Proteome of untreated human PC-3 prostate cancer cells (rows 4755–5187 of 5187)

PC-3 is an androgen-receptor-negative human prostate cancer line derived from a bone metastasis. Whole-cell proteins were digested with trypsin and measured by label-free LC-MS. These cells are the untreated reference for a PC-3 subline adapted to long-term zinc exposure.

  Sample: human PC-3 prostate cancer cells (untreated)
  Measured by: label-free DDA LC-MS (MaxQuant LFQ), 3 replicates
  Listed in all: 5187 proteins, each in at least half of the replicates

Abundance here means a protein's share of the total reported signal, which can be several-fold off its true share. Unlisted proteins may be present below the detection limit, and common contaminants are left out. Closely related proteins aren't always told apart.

rank,symbol,accession,share (ppm),found in
4755,RIOK3,O14730,3.1,3/3
4756,DGKE,P52429,3.1,3/3
4757,GLDC,P23378,3.1,2/3
4758,ALG10B/ALG10,Q5I7T1,3.1,2/3
4759,MINK1,Q8N4C8,3.1,2/3
4760,CAPN5,O15484,3,3/3
4761,NACC2,Q96BF6,3,2/3
4762,TRIM21,P19474,3,3/3
4763,FRMD6,Q96NE9,3,3/3
4764,ABHD5,Q8WTS1,3,3/3
4765,H0YC42,H0YC42,3,3/3
4766,DFFB,O76075,3,3/3
4767,FAM20B,O75063,3,2/3
4768,GPR180,Q86V85,3,3/3
4769,GALNT7,Q86SF2,3,3/3
4770,MPV17L2,Q567V2,3,3/3
4771,GTPBP2,Q9BX10,3,3/3
4772,IFT56,A0AVF1,3,2/3
4773,EED,O75530,3,2/3
4774,TIMM10B,Q9Y5J6,3,3/3
4775,ARID1B,Q8NFD5,3,3/3
4776,CDKN1B,P46527,3,3/3
4777,TAX1BP1,Q86VP1,3,3/3
4778,CENPC,Q03188,3,3/3
4779,CTDSPL,O15194,2.9,3/3
4780,DHX40,Q8IX18,2.9,3/3
4781,PDRG1,Q9NUG6,2.9,2/3
4782,RABAC1,Q9UI14,2.9,2/3
4783,TTF2,Q9UNY4,2.9,2/3
4784,RASAL2,Q9UJF2,2.9,3/3
4785,POGLUT2,Q6UW63,2.9,3/3
4786,TGFB1I1,O43294,2.9,3/3
4787,RBM5,P52756,2.9,3/3
4788,DKK1/DKK2,O94907,2.9,2/3
4789,FHIP2A,Q5W0V3,2.9,3/3
4790,PPCDC,Q96CD2,2.9,2/3
4791,DHX8,Q14562,2.9,3/3
4792,DMAC2L,Q99766,2.9,3/3
4793,AKTIP,Q9H8T0,2.9,3/3
4794,POLR3F,Q9H1D9,2.9,2/3
4795,SMAD5/SMAD1,Q99717,2.9,3/3
4796,KIF23,Q02241,2.9,2/3
4797,NTAQ1,Q96HA8,2.9,3/3
4798,TFCP2,Q12800,2.9,3/3
4799,DOCK1,Q14185,2.9,3/3
4800,DPH1,Q9BZG8,2.9,3/3
4801,SIRT2,Q8IXJ6,2.9,3/3
4802,ITSN2,Q9NZM3,2.9,3/3
4803,DHCR24,Q15392,2.8,3/3
4804,SH2D3A,Q9BRG2,2.8,3/3
4805,CNTRL,Q7Z7A1,2.8,2/3
4806,BOLA1,Q9Y3E2,2.8,2/3
4807,GUF1,Q8N442,2.8,3/3
4808,AAGAB,Q6PD74,2.8,2/3
4809,POLE,Q07864,2.8,2/3
4810,MAP4K2,Q12851,2.8,3/3
4811,MTFR1,Q15390,2.8,2/3
4812,FCSK,Q8N0W3,2.8,3/3
4813,UBL3,O95164,2.8,2/3
4814,DNM3,Q9UQ16,2.8,3/3
4815,PWWP2A,Q96N64,2.8,2/3
4816,NMES1,Q9C002,2.8,2/3
4817,PTDSS2,Q9BVG9,2.8,3/3
4818,SNAP47,Q5SQN1,2.8,3/3
4819,GALNT6,Q8NCL4,2.8,3/3
4820,ZYG11B,Q9C0D3,2.8,3/3
4821,DTL,Q9NZJ0,2.8,2/3
4822,SMAD4,Q13485,2.8,2/3
4823,CNKSR2,Q8WXI2,2.8,3/3
4824,MTMR6,Q9Y217,2.8,3/3
4825,TANC1,Q9C0D5,2.8,2/3
4826,CIAO2A,Q9H5X1,2.8,2/3
4827,PPP1R16A,Q96I34,2.8,2/3
4828,CDK16,Q00536,2.8,3/3
4829,ZNF592,Q92610,2.7,2/3
4830,SAMD1,Q6SPF0,2.7,2/3
4831,CHCHD2/CHCHD2P9,Q9Y6H1,2.7,2/3
4832,AKR1B10,O60218,2.7,2/3
4833,COMMD1,Q8N668,2.7,2/3
4834,ISG20L2,Q9H9L3,2.7,3/3
4835,MAP4K5,Q9Y4K4,2.7,2/3
4836,EPHA3,P29320,2.7,3/3
4837,SHROOM1,Q2M3G4,2.7,2/3
4838,PHKG2,P15735,2.7,2/3
4839,TYMS,P04818,2.7,2/3
4840,INPP1,P49441,2.7,3/3
4841,DNAJC16,Q9Y2G8,2.7,3/3
4842,MAP2K6,P52564,2.7,3/3
4843,DERPC,P0CG12,2.7,2/3
4844,SURF1,Q15526,2.7,2/3
4845,DAXX,Q9UER7,2.7,2/3
4846,CLYBL,Q8N0X4,2.7,2/3
4847,EPN2,O95208,2.7,2/3
4848,PNPLA4,P41247,2.7,3/3
4849,DHX34,Q14147,2.7,3/3
4850,KLF5,Q13887,2.7,2/3
4851,MPP2,Q14168,2.7,2/3
4852,FOXK2,Q01167,2.7,2/3
4853,DOP1B,Q9Y3R5,2.7,3/3
4854,HAUS6,Q7Z4H7,2.7,2/3
4855,POMGNT2,Q8NAT1,2.7,3/3
4856,NSD3,Q9BZ95,2.6,2/3
4857,DLG3,Q92796,2.6,3/3
4858,AKT3,Q9Y243,2.6,3/3
4859,CCND1,P24385,2.6,2/3
4860,PEX5,P50542,2.6,2/3
4861,RNF123,Q5XPI4,2.6,3/3
4862,BCR,P11274,2.6,2/3
4863,USP16,Q9Y5T5,2.6,3/3
4864,PXMP2,Q9NR77,2.6,3/3
4865,ARHGEF16,Q5VV41,2.6,3/3
4866,RGL2,O15211,2.6,3/3
4867,QRSL1,Q9H0R6,2.6,3/3
4868,CCNDBP1,O95273,2.6,2/3
4869,MCRS1,Q96EZ8,2.6,2/3
4870,FPGS,Q05932,2.6,3/3
4871,SH3PXD2A,Q5TCZ1,2.6,2/3
4872,PHLDB1,Q86UU1,2.6,2/3
4873,SUOX,P51687,2.6,3/3
4874,PRR12,Q9ULL5,2.6,3/3
4875,ANKRD52,Q8NB46,2.6,3/3
4876,MTFR1L,Q9H019,2.6,3/3
4877,BORCS5,Q969J3,2.6,2/3
4878,CD276,Q5ZPR3,2.6,2/3
4879,TRIM65,Q6PJ69,2.6,3/3
4880,KIF22,Q14807,2.6,2/3
4881,ZNF629,Q9UEG4,2.6,2/3
4882,SNTB1,Q13884,2.6,3/3
4883,CTU1,Q7Z7A3,2.5,3/3
4884,SLC39A7,Q92504,2.5,2/3
4885,MIF4GD,A9UHW6,2.5,3/3
4886,FBXO30,Q8TB52,2.5,3/3
4887,DPH2,Q9BQC3,2.5,3/3
4888,TRAPPC10,P48553,2.5,3/3
4889,ATG2B,Q96BY7,2.5,3/3
4890,COMMD5,Q9GZQ3,2.5,2/3
4891,DHX35,Q9H5Z1,2.5,2/3
4892,RTN4IP1,Q8WWV3,2.5,2/3
4893,FNDC3A,Q9Y2H6,2.5,2/3
4894,SCO2,O43819,2.5,3/3
4895,SSNA1,O43805,2.5,3/3
4896,HMGXB4,Q9UGU5,2.5,3/3
4897,KLHDC4,Q8TBB5,2.5,3/3
4898,GBP2,P32456,2.5,2/3
4899,DENND10/DENND10P1,Q8TCE6,2.5,2/3
4900,MED10,Q9BTT4,2.5,3/3
4901,RABGEF1,Q9UJ41,2.5,3/3
4902,GNB4,Q9HAV0,2.5,3/3
4903,CCDC91,Q7Z6B0,2.4,3/3
4904,ZNF24,P17028,2.4,3/3
4905,SMG5,Q9UPR3,2.4,2/3
4906,SPINT1,O43278,2.4,2/3
4907,CCDC97,Q96F63,2.4,3/3
4908,SPART,Q8N0X7,2.4,3/3
4909,ACTR3B,Q9P1U1,2.4,2/3
4910,C3orf38,Q5JPI3,2.4,3/3
4911,XIAP,P98170,2.4,2/3
4912,GRB10,Q13322,2.4,3/3
4913,MTMR14,Q8NCE2,2.4,3/3
4914,ATP6V0A1,Q93050,2.4,2/3
4915,ITPR1,Q14643,2.4,3/3
4916,INPP4A,Q96PE3,2.4,3/3
4917,MICALL1,Q8N3F8,2.4,3/3
4918,AGPAT2,O15120,2.4,2/3
4919,SERPINB2,P05120,2.4,2/3
4920,TBC1D2B,Q9UPU7,2.4,3/3
4921,ATG9A,Q7Z3C6,2.4,3/3
4922,NUMBL,Q9Y6R0,2.4,2/3
4923,PDK3,Q15120,2.4,2/3
4924,TUT4,Q5TAX3,2.4,2/3
4925,CBX4,O00257,2.4,2/3
4926,TSPAN6,O43657,2.3,2/3
4927,EEPD1,Q7L9B9,2.3,3/3
4928,MSRA,Q9UJ68,2.3,2/3
4929,COMMD7,Q86VX2,2.3,3/3
4930,NOTCH2,Q04721,2.3,2/3
4931,NDUFB7,P17568,2.3,2/3
4932,PIK3CB,P42338,2.3,2/3
4933,PDCL,Q13371,2.3,3/3
4934,PSMB9,P28065,2.3,3/3
4935,KIF5C/KIF5A,O60282,2.3,3/3
4936,NBEAL2,Q6ZNJ1,2.3,3/3
4937,ZNF512B,Q96KM6,2.3,2/3
4938,FBXO21,O94952,2.3,3/3
4939,INTS15,Q96N11,2.3,3/3
4940,PLEKHA5,Q9HAU0,2.3,2/3
4941,MICU2,Q8IYU8,2.3,2/3
4942,FSD1,Q9BTV5,2.3,2/3
4943,CCNL1,Q9UK58,2.3,2/3
4944,TYW3,Q6IPR3,2.3,3/3
4945,PPM1H,Q9ULR3,2.3,2/3
4946,USP48,Q86UV5,2.3,2/3
4947,ERCC6,P0DP91,2.3,2/3
4948,ARAP3,Q8WWN8,2.3,3/3
4949,COMTD1,Q86VU5,2.2,2/3
4950,ITM2B,Q9Y287,2.2,3/3
4951,HDAC4,P56524,2.2,3/3
4952,EPB41L5,Q9HCM4,2.2,3/3
4953,CABIN1,Q9Y6J0,2.2,2/3
4954,MBD1,Q9UIS9,2.2,3/3
4955,RANGRF,Q9HD47,2.2,2/3
4956,ZGPAT,Q8N5A5,2.2,3/3
4957,ZCCHC3,Q9NUD5,2.2,3/3
4958,KIFC3,Q9BVG8,2.2,2/3
4959,SIPA1L3,O60292,2.2,3/3
4960,VEZF1,Q14119,2.2,2/3
4961,IFRD1,O00458,2.2,2/3
4962,PIK3CA,P42336,2.2,3/3
4963,RWDD2B,P57060,2.2,3/3
4964,PPIP5K1,Q6PFW1,2.2,3/3
4965,RFTN1,Q14699,2.2,3/3
4966,ARFGEF3,Q5TH69,2.2,2/3
4967,KLC3,Q6P597,2.2,3/3
4968,COA6,Q5JTJ3,2.2,2/3
4969,SOWAHC,Q53LP3,2.2,3/3
4970,RPUSD3,Q6P087,2.2,2/3
4971,RAB29,O14966,2.2,2/3
4972,ATP6V0D2,Q8N8Y2,2.2,2/3
4973,ZNF460,Q14592,2.2,2/3
4974,NHSL3,Q9P206,2.2,2/3
4975,C12orf57,Q99622,2.1,2/3
4976,STYX,Q8WUJ0,2.1,3/3
4977,CCDC186,Q7Z3E2,2.1,2/3
4978,SDHAF2,Q9NX18,2.1,2/3
4979,UBL7,Q96S82,2.1,2/3
4980,RIN2,Q8WYP3,2.1,3/3
4981,NSMCE3,Q96MG7,2.1,2/3
4982,OXLD1,Q5BKU9,2.1,2/3
4983,EXOG,Q9Y2C4,2.1,2/3
4984,TRMT61B,Q9BVS5,2.1,3/3
4985,ARHGAP27,Q6ZUM4,2.1,2/3
4986,FN1,P02751,2.1,2/3
4987,HSD17B7,P56937,2.1,3/3
4988,RBM45,Q8IUH3,2.1,2/3
4989,PHLDA2,Q53GA4,2.1,3/3
4990,FANCD2,Q9BXW9,2.1,2/3
4991,EOGT,Q5NDL2,2.1,2/3
4992,ARFRP1,Q13795,2.1,3/3
4993,SLC9A6,Q92581,2.1,2/3
4994,SNX24,Q9Y343,2.1,3/3
4995,PTPRF,P10586,2.1,2/3
4996,RECQL4,O94761,2,2/3
4997,LYRM2,Q9NU23,2,2/3
4998,KMT2D,O14686,2,3/3
4999,RAB3IP,Q96QF0,2,3/3
5000,ERCC1,P07992,2,2/3
5001,NAGLU,P54802,2,2/3
5002,NAT1,P18440,2,2/3
5003,PTPRA,P18433,2,3/3
5004,EPHB4,P54760,2,3/3
5005,POLR3B,Q9NW08,2,2/3
5006,MED31,Q9Y3C7,2,3/3
5007,TUBGCP5,Q96RT8,2,2/3
5008,PRPF39,Q86UA1,2,2/3
5009,PATJ,Q8NI35,2,2/3
5010,ANO8,Q9HCE9,2,3/3
5011,STING1,Q86WV6,2,3/3
5012,KDM1B,Q8NB78,2,2/3
5013,CRELD2,Q6UXH1,1.9,2/3
5014,PEX1,O43933,1.9,2/3
5015,METTL2B,Q6P1Q9,1.9,2/3
5016,TCAF2,A6NFQ2,1.9,2/3
5017,TAOK3,Q9H2K8,1.9,2/3
5018,GSTCD,Q8NEC7,1.9,3/3
5019,C3,P01024,1.9,3/3
5020,CTNNAL1,Q9UBT7,1.9,2/3
5021,MRS2,Q9HD23,1.9,3/3
5022,TBC1D2,Q9BYX2,1.9,3/3
5023,WASF1,Q92558,1.9,2/3
5024,SNX33,Q8WV41,1.9,2/3
5025,SH3PXD2B,A1X283,1.9,2/3
5026,FAM169A,Q9Y6X4,1.9,2/3
5027,CD109,Q6YHK3,1.9,3/3
5028,P4HTM,Q9NXG6,1.9,2/3
5029,LGALS8,O00214,1.9,2/3
5030,METTL15/METTL15P1,A6NJ78,1.9,2/3
5031,UAP1L1,Q3KQV9,1.9,2/3
5032,CROT,Q9UKG9,1.9,2/3
5033,TBX3,O15119,1.9,2/3
5034,TTI1,O43156,1.9,2/3
5035,TNFRSF10A,O00220,1.9,2/3
5036,WDR47,O94967,1.9,3/3
5037,WDR59,Q6PJI9,1.8,2/3
5038,CDYL,Q9Y232,1.8,2/3
5039,SIN3B,O75182,1.8,2/3
5040,NRBP2,Q9NSY0,1.8,2/3
5041,NAA16,Q6N069,1.8,2/3
5042,FCHSD1,Q86WN1,1.8,2/3
5043,CDC20,Q12834,1.8,2/3
5044,PRRC2B,Q5JSZ5,1.8,2/3
5045,RNF169,Q8NCN4,1.8,2/3
5046,DPYD,Q12882,1.8,3/3
5047,IMPA2,O14732,1.8,2/3
5048,APOL2,Q9BQE5,1.8,2/3
5049,ARHGAP12,Q8IWW6,1.8,3/3
5050,TSPYL2,Q9H2G4,1.8,3/3
5051,TTC7B,Q86TV6,1.8,3/3
5052,RPP14,O95059,1.8,3/3
5053,MED19,A0JLT2,1.8,2/3
5054,EXOC6,Q8TAG9,1.8,2/3
5055,RAPGEF6,Q8TEU7,1.8,2/3
5056,PRKD1,Q15139,1.8,3/3
5057,DOLPP1,Q86YN1,1.8,3/3
5058,POLR3D,P05423,1.7,2/3
5059,PLXNA1,Q9UIW2,1.7,2/3
5060,PCIF1,Q9H4Z3,1.7,3/3
5061,VPS26C,O14972,1.7,2/3
5062,STK25,O00506,1.7,2/3
5063,ZBTB11,O95625,1.7,2/3
5064,COL12A1,Q99715,1.7,2/3
5065,MCEE,Q96PE7,1.7,2/3
5066,LRRC42,Q9Y546,1.7,2/3
5067,CDK19,Q9BWU1,1.7,2/3
5068,APOBEC3D,Q96AK3,1.7,2/3
5069,ETNK1,Q9HBU6,1.7,2/3
5070,GIGYF1,O75420,1.7,2/3
5071,EPCAM,P16422,1.7,2/3
5072,STK11IP,Q8N1F8,1.7,2/3
5073,NCOA3,Q9Y6Q9,1.6,3/3
5074,THBS1,P07996,1.6,3/3
5075,SIDT1,Q9NXL6,1.6,3/3
5076,SMG7,Q92540,1.6,2/3
5077,CASP4,P49662,1.6,2/3
5078,CSNK1G1,Q9HCP0,1.6,3/3
5079,ECT2,Q9H8V3,1.6,2/3
5080,PARS2,Q7L3T8,1.6,2/3
5081,AASS,Q9UDR5,1.6,2/3
5082,E2F3,O00716,1.6,2/3
5083,BRMS1,Q9HCU9,1.6,2/3
5084,SEZ6L2,Q6UXD5,1.6,2/3
5085,GFPT2,O94808,1.6,3/3
5086,STAP2,Q9UGK3,1.6,2/3
5087,AGO1,Q9UL18,1.6,3/3
5088,ERBB2,P04626,1.6,2/3
5089,EYA3,Q99504,1.6,2/3
5090,C17orf75,Q9HAS0,1.6,2/3
5091,WDR37,Q9Y2I8,1.6,2/3
5092,TRAPPC2B/TRAPPC2,P0DI82,1.6,2/3
5093,PLPP6,Q8IY26,1.6,2/3
5094,CPEB4,Q17RY0,1.5,3/3
5095,SMURF2,Q9HAU4,1.5,2/3
5096,CDC123,O75794,1.5,3/3
5097,ALG12/MTNAP1,Q9BV10,1.5,2/3
5098,ATG2A,Q2TAZ0,1.5,2/3
5099,ZDHHC17,Q8IUH5,1.5,2/3
5100,MADD,Q8WXG6,1.5,3/3
5101,SNRNP27,Q8WVK2,1.5,2/3
5102,BIN3,Q9NQY0,1.5,2/3
5103,THAP11,Q96EK4,1.5,2/3
5104,PGS1,Q32NB8,1.5,3/3
5105,INHBA,P08476,1.5,2/3
5106,GALNT3,Q14435,1.5,2/3
5107,NR3C1,P04150,1.5,3/3
5108,NUDT1,P36639,1.4,2/3
5109,NAF1,Q96HR8,1.4,2/3
5110,PDE6C,P51160,1.4,2/3
5111,FARP2,O94887,1.4,3/3
5112,SMG1,Q96Q15,1.4,2/3
5113,C4B/C4A,P0C0L5,1.4,2/3
5114,TFAP2A,P05549,1.4,2/3
5115,FSAF1,Q8NDD1,1.4,2/3
5116,MYO19,Q96H55,1.4,2/3
5117,NKIRAS2,Q9NYR9,1.4,2/3
5118,PTPRJ,Q12913,1.4,2/3
5119,CEP44,Q9C0F1,1.4,2/3
5120,FAF1,Q9UNN5,1.4,2/3
5121,ZBTB10,Q96DT7,1.4,2/3
5122,MAN1A2,O60476,1.4,2/3
5123,XPO6,Q96QU8,1.4,3/3
5124,TBC1D25,Q3MII6,1.4,3/3
5125,HMMR,O75330,1.3,3/3
5126,CASTOR2,A6NHX0,1.3,2/3
5127,MIEF1,Q9NQG6,1.3,3/3
5128,SLC5A6,Q9Y289,1.3,2/3
5129,TAGLN3,Q9UI15,1.3,2/3
5130,BTN2A1,Q7KYR7,1.3,2/3
5131,MTSS2,Q765P7,1.3,3/3
5132,LAPTM4A,Q15012,1.3,2/3
5133,ARHGDIB,P52566,1.3,2/3
5134,SCAP,Q12770,1.3,3/3
5135,DHX32,Q7L7V1,1.3,3/3
5136,VPS35L,Q7Z3J2,1.2,3/3
5137,YJU2,Q9BW85,1.2,2/3
5138,ZNF280C,Q8ND82,1.2,2/3
5139,POLR3E,Q9NVU0,1.2,2/3
5140,NFX1,Q12986,1.2,2/3
5141,CHDH,Q8NE62,1.2,2/3
5142,KIF2C,Q99661,1.2,2/3
5143,OXNAD1,Q96HP4,1.2,3/3
5144,MED13,Q9UHV7,1.2,2/3
5145,CNNM4,Q6P4Q7,1.2,3/3
5146,IGFBP2,P18065,1.2,2/3
5147,SETMAR,Q53H47,1.2,2/3
5148,ZNFX1,Q9P2E3,1.2,2/3
5149,NCAPG2,Q86XI2,1.2,3/3
5150,MON1B,Q7L1V2,1.1,2/3
5151,CRADD,P78560,1.1,2/3
5152,TXNDC15,Q96J42,1.1,3/3
5153,MAPDA,Q6DHV7,1.1,2/3
5154,BMP2K,Q9NSY1,1.1,2/3
5155,PHACTR4,Q8IZ21,1.1,2/3
5156,AMOTL2,Q9Y2J4,1.1,3/3
5157,KTI12,Q96EK9,1.1,3/3
5158,HSD3B7,Q9H2F3,1.1,3/3
5159,DPH6,Q7L8W6,1.1,2/3
5160,ANGEL2,Q5VTE6,1,2/3
5161,PLXNA2,O75051,1,2/3
5162,GDPGP1,Q6ZNW5,1,2/3
5163,CDKN2A,P42771,1,3/3
5164,CDCA3,Q99618,1,2/3
5165,PMS2,P54278,1,2/3
5166,GRB7,Q14451,1,2/3
5167,TOE1,Q96GM8,0.98,2/3
5168,JMJD7,P0C870,0.97,2/3
5169,SQLE,Q14534,0.94,2/3
5170,MAP3K6,O95382,0.92,2/3
5171,TYK2,P29597,0.9,2/3
5172,SCAI,Q8N9R8,0.9,2/3
5173,BTN3A2,P78410,0.86,2/3
5174,SAPCD2,Q86UD0,0.83,2/3
5175,ZZEF1,O43149,0.83,2/3
5176,MGA,Q8IWI9,0.78,2/3
5177,KCTD9,Q7L273,0.78,2/3
5178,MOCOS,Q96EN8,0.73,2/3
5179,TSC1,Q92574,0.7,2/3
5180,PMS1,P54277,0.68,2/3
5181,IBTK,Q9P2D0,0.67,2/3
5182,NCAPD3,P42695,0.61,2/3
5183,ADSS1,Q8N142,0.57,2/3
5184,MICAL1,Q8TDZ2,0.57,2/3
5185,PANK2,Q9BZ23,0.56,2/3
5186,DYM,Q7RTS9,0.54,2/3
5187,ATP5IF1,Q9UII2,0.24,2/3